Title: A0A090X9D1 Putative secreted protein in Ixodes ricinus

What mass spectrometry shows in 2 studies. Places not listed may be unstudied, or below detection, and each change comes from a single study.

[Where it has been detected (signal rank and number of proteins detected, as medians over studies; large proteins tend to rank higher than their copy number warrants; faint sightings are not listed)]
  midgut	no. 310 of 930 (2 studies, 300 to 310)

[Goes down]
  midgut of adult female Ixodes ricinus ticks | 3 days of feeding vs unfed | 27-fold (n=3)
  midgut of adult female Ixodes ricinus ticks | 5 days of feeding vs unfed | quantified only in Unfed (n=3)
  midgut of adult female Ixodes ricinus ticks | 11 days after detachment vs unfed | quantified only in Unfed (n=3)